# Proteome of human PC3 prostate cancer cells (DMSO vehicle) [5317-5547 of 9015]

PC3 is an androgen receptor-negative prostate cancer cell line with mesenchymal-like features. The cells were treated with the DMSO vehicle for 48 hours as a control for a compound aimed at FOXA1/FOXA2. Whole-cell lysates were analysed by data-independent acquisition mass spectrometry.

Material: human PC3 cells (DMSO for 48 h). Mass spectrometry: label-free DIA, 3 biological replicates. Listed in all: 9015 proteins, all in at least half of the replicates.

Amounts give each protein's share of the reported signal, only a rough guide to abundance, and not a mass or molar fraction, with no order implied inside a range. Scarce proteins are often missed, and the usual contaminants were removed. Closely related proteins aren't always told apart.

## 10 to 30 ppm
ABCB6
ABCC3
ABHD13
ACTR6
ADD2
AIF1L
AKAP13
ALKBH8
AMMECR1L
ANAPC10
ANAPC2
ANGEL2
ANKMY2
ARHGAP18
ARHGAP26
ARHGDIB
ARPP19
B4GALT3
B4GALT7
BMP2K
BRWD1
C3orf38
C9orf72
CACUL1
CAMLG
CAND2
CASP2
CC2D1B
CD99
CDC25C
CDCA7L
CDK5RAP2
CEBPB
CENATAC
CENPF
CENPI
CENPM
CLCC1
CLCN7
CLDN11
CLN5
COQ3
COQ8B
CORO2A
COX6A1
CRYBG1
CSGALNACT2
CTSL
CYP27A1
DENND11
DGUOK
DNAJB2
DNAJC19
DNAJC30
DVL2
DVL3
DYNC2I2
EDIL3
EDRF1
EEF1AKMT2
ELOA
ELP6
EMSY
EPM2AIP1
ESRP2
EVI5L
EXT2
FADS1
FAM118B
FASTKD1
FBXO28
FBXO33
FBXO38
FBXO6
FBXO9
FBXW9
FCGRT
FHIP1A
FRMD5
GABPB1
GATAD1
GCAT
GINS1
GNPTG
GON4L
GPATCH1
GPCPD1
GPN2
GPRC5C
GTSE1
HDAC7
HIKESHI
HSCB
HSP90AA4P
ICA1
IFI16
IFI30
IFT20
IL10RB
IL1B
INIP
INO80
INO80C
IQCB1
KDM3A
KDM4B
KIF1C
KIF3B
KMT2B
KNOP1
KYAT1
LGALS8
LGMN
LONP2
LPAR1
MAPT
MCRIP2
METTL2B
METTL9
MICALL1
MID1
MIER1
MLLT11
MRFAP1
MTHFSD
MTR
MYH14
NCBP2AS2
NCKIPSD
NIN
NIT1
NOP53
NOPCHAP1
NRAS
NSD2
NSMCE4A
NSUN5
OGFOD2
OSTM1
OXNAD1
PABPC5
PAK6
PCNT
PDE6D
PDPK1
PDZD8
PET117
PHPT1
PIK3CB
PIP4K2B
PLD1
PLEKHA2
PLEKHA3
PLEKHA5
PLEKHA7
PLGRKT
PLK1
PMM1
PNMA1
PNPLA2
POGLUT2
POLE2
POLR2F
POLR3B
PROSER2
PTPRM
PTX3
RAB11FIP5
RAP1GAP2
RBMX2
RCAN1
RHBDF2
RHOB
RMI2
RNF34
RPP25
RTEL1
RUSC1
S100A2
SAP30BP
SASH1
SDCBP
SETMAR
SFXN4
SH3RF1
SIK2
SLC35B1
SLC67A1
SMURF2
SOS1
SRCAP
SSNA1
STARD10
SUDS3
TAB2
TAF5L
TAGLN3
TEAD3
THOC7
TM7SF3
TMED3
TMEM68
TMUB1
TNK1
TOP3B
TOR2A
TRMT2B
TRPC4AP
TSEN15
TSPAN8
TTC28
TTC5
TTF1
TUBGCP5
UBAC1
USP12
USP3
USP33
USP38
VPS35L
VPS72
WDR81
WWP2
XIAP
YBEY
ZBTB33
ZFX
ZFYVE16
ZMYM4
ZNF148
ZNF629